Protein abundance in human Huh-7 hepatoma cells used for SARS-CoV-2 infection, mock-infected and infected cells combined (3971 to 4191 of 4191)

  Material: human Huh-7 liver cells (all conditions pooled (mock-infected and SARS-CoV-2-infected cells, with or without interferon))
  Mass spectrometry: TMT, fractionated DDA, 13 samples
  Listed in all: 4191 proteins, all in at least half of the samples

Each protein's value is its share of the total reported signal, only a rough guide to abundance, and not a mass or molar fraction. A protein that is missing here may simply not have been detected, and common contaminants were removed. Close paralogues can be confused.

PCNT (Pericentrin): 5.4 ppm; PAXBP1 (PAX3- and PAX7-binding protein 1): 5.3 ppm; EIF1B (Eukaryotic translation initiation factor 1b): 5.3 ppm; RBMX2 (RNA-binding motif protein, X-linked 2): 5.3 ppm; CPQ (Carboxypeptidase Q): 5.3 ppm; SIPA1 (Signal-induced proliferation-associated protein 1): 5.3 ppm; GGT7 (Glutathione hydrolase 7): 5.3 ppm; CEP170B (Centrosomal protein of 170 kDa protein B): 5.2 ppm; FCF1 (rRNA-processing protein FCF1 homolog): 5.2 ppm; ANO1 (Anoctamin-1): 5.2 ppm; IPO9 (Importin-9): 5.2 ppm; GHDC (GH3 domain-containing protein): 5.2 ppm; TPBG (Trophoblast glycoprotein): 5.2 ppm; HECTD3 (E3 ubiquitin-protein ligase HECTD3): 5.2 ppm; ABRAXAS1 (BRCA1-A complex subunit Abraxas 1): 5.2 ppm; PTRH1 (Peptidyl-tRNA hydrolase): 5.2 ppm; TPPP3 (Tubulin polymerization-promoting protein family member 3): 5 ppm; MRPS27 (Small ribosomal subunit protein mS27): 5 ppm; NR2C2AP (Nuclear receptor 2C2-associated protein): 5 ppm; CDS2 (Phosphatidate cytidylyltransferase 2): 5 ppm; RHOT1 (Mitochondrial Rho GTPase 1): 5 ppm; LARP1B (La-related protein 1B): 4.9 ppm; ZCCHC9 (Zinc finger CCHC domain-containing protein 9): 4.9 ppm; KIAA2013 (Uncharacterized protein KIAA2013): 4.9 ppm; ARHGAP8 (Rho GTPase-activating protein 8): 4.9 ppm; RFC1 (Replication factor C subunit 1): 4.8 ppm; TBC1D5 (TBC1 domain family member 5): 4.8 ppm; ERCC3 (General transcription and DNA repair factor IIH helicase/translocase subunit XPB): 4.8 ppm; LPGAT1 (Acyl-CoA:lysophosphatidylglycerol acyltransferase 1): 4.8 ppm; ATP6V0A1 (V-type proton ATPase 116 kDa subunit a 1): 4.8 ppm.
ABCB8/TAP2/ABCB10 (Mitochondrial potassium channel ATP-binding subunit): 4.8 ppm; PPP1R9B (Neurabin-2): 4.7 ppm; PHLDB1 (Pleckstrin homology-like domain family B member 1): 4.7 ppm; ITGA5 (Integrin alpha-5): 4.7 ppm; OXSM (3-oxoacyl-[acyl-carrier-protein] synthase, mitochondrial): 4.7 ppm; STX16 (Syntaxin-16): 4.7 ppm; NSL1 (Kinetochore-associated protein NSL1 homolog): 4.6 ppm; DCAF1 (DDB1- and CUL4-associated factor 1): 4.6 ppm; SOS1 (Son of sevenless homolog 1): 4.6 ppm; MYO5A/MYO5C (Unconventional myosin-Va): 4.6 ppm; TCF20 (Transcription factor 20): 4.6 ppm; LRRC8A (Volume-regulated anion channel subunit LRRC8A): 4.6 ppm; SEC24B (Protein transport protein Sec24B): 4.5 ppm; TRIM32 (E3 ubiquitin-protein ligase TRIM32): 4.5 ppm; HIF1AN (Hypoxia-inducible factor 1-alpha inhibitor): 4.5 ppm; SETX (Probable helicase senataxin): 4.5 ppm; TUFT1 (Tuftelin): 4.4 ppm; SLX4 (Structure-specific endonuclease subunit SLX4): 4.4 ppm; DNAJB14 (DnaJ homolog subfamily B member 14): 4.4 ppm; PFKFB2 (6-phosphofructo-2-kinase/fructose-2,6-bisphosphatase 2): 4.4 ppm; ARFGEF1 (Brefeldin A-inhibited guanine nucleotide-exchange protein 1): 4.4 ppm; MED8 (Mediator of RNA polymerase II transcription subunit 8): 4.4 ppm; PNPLA6 (Patatin-like phospholipase domain-containing protein 6): 4.4 ppm; HKDC1 (Hexokinase HKDC1): 4.4 ppm; RIPK1 (Receptor-interacting serine/threonine-protein kinase 1): 4.3 ppm; SGTB (Small glutamine-rich tetratricopeptide repeat-containing protein beta): 4.3 ppm; STAM2 (Signal transducing adapter molecule 2): 4.3 ppm; TBC1D22A/TBC1D22B (TBC1 domain family member 22A): 4.3 ppm; MOCS3 (Adenylyltransferase and sulfurtransferase MOCS3): 4.2 ppm; TTK (Dual specificity protein kinase TTK): 4.2 ppm.
RRM2B (Ribonucleoside-diphosphate reductase subunit M2 B): 4.2 ppm; RPS6KA4/RPS6KA5 (Ribosomal protein S6 kinase alpha-4): 4.2 ppm; RBM45 (RNA-binding protein 45): 4.2 ppm; RPAP1 (RNA polymerase II-associated protein 1): 4.1 ppm; ACAP2 (Arf-GAP with coiled-coil, ANK repeat and PH domain-containing protein 2): 4.1 ppm; PMS1 (PMS1 protein homolog 1): 4.1 ppm; ABAT (4-aminobutyrate aminotransferase, mitochondrial): 4.1 ppm; ZNF451 (E3 SUMO-protein ligase ZNF451): 4 ppm; GGACT (Gamma-glutamylaminecyclotransferase): 4 ppm; BLOC1S5 (Biogenesis of lysosome-related organelles complex 1 subunit 5): 4 ppm; ASGR2 (Asialoglycoprotein receptor 2): 4 ppm; RECQL5 (ATP-dependent DNA helicase Q5): 4 ppm; ELF1 (ETS-related transcription factor Elf-1): 4 ppm; INTS1 (Integrator complex subunit 1): 4 ppm; CNOT9 (CCR4-NOT transcription complex subunit 9): 4 ppm; TERF2 (Telomeric repeat-binding factor 2): 3.9 ppm; ARHGAP12 (Rho GTPase-activating protein 12): 3.9 ppm; PLIN4 (Perilipin-4): 3.9 ppm; RGPD8 (RANBP2-like and GRIP domain-containing protein 8): 3.9 ppm; ANKRD54 (Ankyrin repeat domain-containing protein 54): 3.9 ppm; ARID2 (AT-rich interactive domain-containing protein 2): 3.9 ppm; COMMD5 (COMM domain-containing protein 5): 3.8 ppm; PTDSS1 (Phosphatidylserine synthase 1): 3.8 ppm; MAPKAPK3 (MAP kinase-activated protein kinase 3): 3.8 ppm; POF1B (Protein POF1B): 3.8 ppm; PCSK5 (Proprotein convertase subtilisin/kexin type 5): 3.8 ppm; USP22/USP51 (Ubiquitin carboxyl-terminal hydrolase 22): 3.7 ppm; PLEKHA6 (Pleckstrin homology domain-containing family A member 6): 3.7 ppm; MALT1 (Mucosa-associated lymphoid tissue lymphoma translocation protein 1): 3.7 ppm; RPL3L (Ribosomal protein uL3-like): 3.7 ppm.
AMBP (Protein AMBP): 3.7 ppm; PRR14L (Protein PRR14L): 3.7 ppm; KAT8 (Histone acetyltransferase KAT8): 3.7 ppm; MAGI1 (Membrane-associated guanylate kinase, WW and PDZ domain-containing protein 1): 3.7 ppm; PPHLN1 (Periphilin 1): 3.7 ppm; WDR81 (WD repeat-containing protein 81): 3.6 ppm; WDR36 (WD repeat-containing protein 36): 3.6 ppm; ARHGEF10 (Rho guanine nucleotide exchange factor 10): 3.6 ppm; OS9 (Protein OS-9): 3.6 ppm; AP1S1 (AP-1 complex subunit sigma-1A): 3.6 ppm; MCM3AP (Germinal-center associated nuclear protein): 3.6 ppm; CCDC174 (Coiled-coil domain-containing protein 174): 3.6 ppm; UBN1 (Ubinuclein-1): 3.5 ppm; BRAP (BRCA1-associated protein): 3.5 ppm; CAVIN1 (Caveolae-associated protein 1): 3.5 ppm; KCTD5 (BTB/POZ domain-containing protein KCTD5): 3.5 ppm; ITPRID2 (Protein ITPRID2): 3.5 ppm; RNF169 (E3 ubiquitin-protein ligase RNF169): 3.4 ppm; POP4 (Ribonuclease P protein subunit p29): 3.4 ppm; WIZ (Protein Wiz): 3.4 ppm; FDFT1 (Squalene synthase): 3.3 ppm; CIZ1 (Cip1-interacting zinc finger protein): 3.3 ppm; GRAMD1A (Protein Aster-A): 3.3 ppm; RPS4Y1 (Small ribosomal subunit protein eS4, Y isoform 1): 3.3 ppm; TAB1 (TGF-beta-activated kinase 1 and MAP3K7-binding protein 1): 3.2 ppm; INTS11 (Integrator complex subunit 11): 3.2 ppm; LSM11 (U7 snRNA-associated Sm-like protein LSm11): 3.2 ppm; PTPN12 (Tyrosine-protein phosphatase non-receptor type 12): 3.2 ppm; CARD9 (Caspase recruitment domain-containing protein 9): 3.2 ppm; BRD2 (Bromodomain-containing protein 2): 3.1 ppm.
COG1 (Conserved oligomeric Golgi complex subunit 1): 3.1 ppm; CDK4 (Cyclin-dependent kinase 4): 3.1 ppm; UBP1 (Upstream-binding protein 1): 3.1 ppm; EXOC1 (Exocyst complex component 1): 3 ppm; AP1G2 (AP-1 complex subunit gamma-like 2): 3 ppm; METTL15 (12S rRNA N(4)-cytidine methyltransferase METTL15): 3 ppm; NOP9 (Nucleolar protein 9): 3 ppm; FAS (Tumor necrosis factor receptor superfamily member 6): 3 ppm; VPS33A (Vacuolar protein sorting-associated protein 33A): 2.9 ppm; MRNIP (MRN complex-interacting protein): 2.9 ppm; SIMC1 (SUMO-interacting motif-containing protein 1): 2.9 ppm; USP6NL (USP6 N-terminal-like protein): 2.8 ppm; NOTCH2 (Neurogenic locus notch homolog protein 2): 2.8 ppm; VEZT (Vezatin): 2.8 ppm; HERC4 (Probable E3 ubiquitin-protein ligase HERC4): 2.8 ppm; PKN2 (Serine/threonine-protein kinase N2): 2.8 ppm; TEX30 (Testis-expressed protein 30): 2.8 ppm; CNOT10 (CCR4-NOT transcription complex subunit 10): 2.8 ppm; URI1 (Unconventional prefoldin RPB5 interactor 1): 2.8 ppm; CDC37L1 (Hsp90 co-chaperone Cdc37-like 1): 2.7 ppm; CHTF18 (Chromosome transmission fidelity protein 18 homolog): 2.7 ppm; HSCB (Iron-sulfur cluster co-chaperone protein HscB): 2.7 ppm; ATXN3 (Ataxin-3): 2.7 ppm; UBE4B (Ubiquitin conjugation factor E4 B): 2.6 ppm; NCOR2 (Nuclear receptor corepressor 2): 2.6 ppm; KANK2 (KN motif and ankyrin repeat domain-containing protein 2): 2.6 ppm; FRAS1 (Extracellular matrix organizing protein FRAS1): 2.6 ppm; HERC2 (E3 ubiquitin-protein ligase HERC2): 2.6 ppm; CES2 (Cocaine esterase): 2.6 ppm; PCCB (Propionyl-CoA carboxylase beta chain, mitochondrial): 2.6 ppm.
MED14 (Mediator of RNA polymerase II transcription subunit 14): 2.6 ppm; NAA38 (N-alpha-acetyltransferase 38, NatC auxiliary subunit): 2.5 ppm; DSN1 (Kinetochore-associated protein DSN1 homolog): 2.5 ppm; CREBBP (CREB-binding protein): 2.5 ppm; MAP4K3 (Mitogen-activated protein kinase kinase kinase kinase 3): 2.5 ppm; PM20D2 (Xaa-Arg dipeptidase): 2.5 ppm; EXOC6B (Exocyst complex component 6B): 2.4 ppm; TDRP (Testis development-related protein): 2.4 ppm; CTIF (CBP80/20-dependent translation initiation factor): 2.4 ppm; PMS2 (Mismatch repair endonuclease PMS2): 2.4 ppm; DICER1 (Endoribonuclease Dicer): 2.4 ppm; PHLDB3 (Pleckstrin homology-like domain family B member 3): 2.4 ppm; ARPC1A (Actin-related protein 2/3 complex subunit 1A): 2.4 ppm; GRPEL2 (GrpE protein homolog 2, mitochondrial): 2.3 ppm; TSC1 (Hamartin): 2.3 ppm; TOP3A (DNA topoisomerase 3-alpha): 2.2 ppm; CHAF1A (Chromatin assembly factor 1 subunit A): 2.2 ppm; MMACHC (Cyanocobalamin reductase / alkylcobalamin dealkylase): 2.2 ppm; LRIF1 (Ligand-dependent nuclear receptor-interacting factor 1): 2.2 ppm; VPS13C (Intermembrane lipid transfer protein VPS13C): 2.2 ppm; MTCL2 (Microtubule cross-linking factor 2): 2.1 ppm; AFF1 (AF4/FMR2 family member 1): 2.1 ppm; GPHN (Gephyrin): 2.1 ppm; PPFIA1 (Liprin-alpha-1): 2.1 ppm; IFT81 (Intraflagellar transport protein 81 homolog): 2.1 ppm; TRIO (Triple functional domain protein): 2 ppm; PTPN9 (Tyrosine-protein phosphatase non-receptor type 9): 2 ppm; JADE3 (Protein Jade-3): 2 ppm; COQ6 (Ubiquinone biosynthesis monooxygenase COQ6, mitochondrial): 2 ppm; TRAPPC1 (Trafficking protein particle complex subunit 1): 1.9 ppm.
SLC12A7 (Solute carrier family 12 member 7): 1.9 ppm; NCOA3 (Nuclear receptor coactivator 3): 1.9 ppm; CEP95 (Centrosomal protein of 95 kDa): 1.8 ppm; NKAPD1 (Uncharacterized protein NKAPD1): 1.8 ppm; PPP1R12C (Protein phosphatase 1 regulatory subunit 12C): 1.8 ppm; CNNM3 (Metal transporter CNNM3): 1.7 ppm; ABCA1 (Phospholipid-transporting ATPase ABCA1): 1.7 ppm; PUSL1 (tRNA pseudouridine synthase-like 1): 1.7 ppm; NCKIPSD (NCK-interacting protein with SH3 domain): 1.7 ppm; TCF12 (Transcription factor 12): 1.7 ppm; CCNDBP1/HDDC3/MYH15 (Cyclin-D1-binding protein 1): 1.7 ppm; PPWD1 (Peptidylprolyl isomerase domain and WD repeat-containing protein 1): 1.7 ppm; UBE2T (Ubiquitin-conjugating enzyme E2 T): 1.6 ppm; TNRC6B (Trinucleotide repeat-containing gene 6B protein): 1.6 ppm; EFHD1 (EF-hand domain-containing protein D1): 1.5 ppm; ECSIT (Evolutionarily conserved signaling intermediate in Toll pathway, mitochondrial): 1.3 ppm; TRUB1 (Pseudouridylate synthase TRUB1): 1.3 ppm; WDR37 (WD repeat-containing protein 37): 1.3 ppm; ZNF407 (Zinc finger protein 407): 1.3 ppm; MRGBP (MRG/MORF4L-binding protein): 1.2 ppm; WDR62 (WD repeat-containing protein 62): 1.2 ppm; GGPS1 (Geranylgeranyl pyrophosphate synthase): 1.2 ppm; RASAL2 (Ras GTPase-activating protein nGAP): 1.2 ppm; BOD1/BOD1L2 (Biorientation of chromosomes in cell division protein 1): 1.2 ppm; SRSF8 (Serine/arginine-rich splicing factor 8): 1.2 ppm; EMILIN1 (EMILIN-1): 1.1 ppm; NCBP2AS2 (Protein NCBP2AS2): 1 ppm; CDK5RAP1 (Mitochondrial tRNA methylthiotransferase CDK5RAP1): 0.88 ppm; SORBS1 (Sorbin and SH3 domain-containing protein 1): 0.83 ppm; AMOTL2 (Angiomotin-like protein 2): 0.77 ppm.
DENND2B (DENN domain-containing protein 2B): 0.76 ppm; AGXT (Alanine--glyoxylate aminotransferase): 0.65 ppm; FAM117B (Protein FAM117B): 0.61 ppm; PGM2L1 (Glucose 1,6-bisphosphate synthase): 0.4 ppm; DMXL2/DMXL1 (DmX-like protein 2): 0.36 ppm; PTPRA (Receptor-type tyrosine-protein phosphatase alpha): 0.36 ppm; TMEM256 (Transmembrane protein 256): 0.31 ppm; GSE1 (Genetic suppressor element 1): 0.27 ppm; EHMT1 (Histone-lysine N-methyltransferase EHMT1): 0.25 ppm; RIPOR1 (Rho family-interacting cell polarization regulator 1): 0.24 ppm; MIS18BP1 (Mis18-binding protein 1): 0.18 ppm.